== Sus scrofa LAMA5, Laminin subunit alpha 5 ==

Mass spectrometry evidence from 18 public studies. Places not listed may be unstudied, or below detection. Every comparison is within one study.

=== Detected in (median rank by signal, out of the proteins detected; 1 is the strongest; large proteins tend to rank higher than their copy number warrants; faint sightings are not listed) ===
- anterior pituitary cells; no. 180 of 6400 (1 study)
- lung lower lobe; no. 260 of 3200 (1 study)
- lung upper lobe; no. 330 of 2900 (1 study)
- lung; no. 190 of 920 (1 study)
- granulosa cells; no. 490 of 3100 (1 study)
- vocal fold; no. 520 of 1600 (1 study)
- heart left ventricle; no. 500 of 1300 (1 study)
- small intestine submucosa; no. 500 of 1300 (1 study)
- lung; no. 1100 of 4200 (2 studies, 190 to 1900)
- pancreas; no. 1400 of 6500 (2 studies, 990 to 1900)
- heart; no. 950 of 2400 (1 study)
- fermented sausage (Sus scrofa with Lactococcus lactis); no. 990 of 1900 (1 study)
- skeletal muscle; no. 1400 of 3000 (1 study)
- caudate nucleus; no. 2500 of 5100 (1 study)
- pancreatic ductal organoids; no. 3200 of 8300 (1 study)
- longissimus dorsi muscle; no. 2600 of 5100 (1 study)

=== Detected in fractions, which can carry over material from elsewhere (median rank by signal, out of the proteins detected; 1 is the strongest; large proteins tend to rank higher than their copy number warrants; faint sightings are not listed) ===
- adrenal cortex, extracellular matrix; no. 15 of 66 (1 study)
- stomach, decellularized extracellular matrix; no. 40 of 190 (1 study)

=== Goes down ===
- endpoint after lavage and harmful ventilation vs before injury — lung biopsies of anaesthetised Yorkshire pigs — 3× (n=2)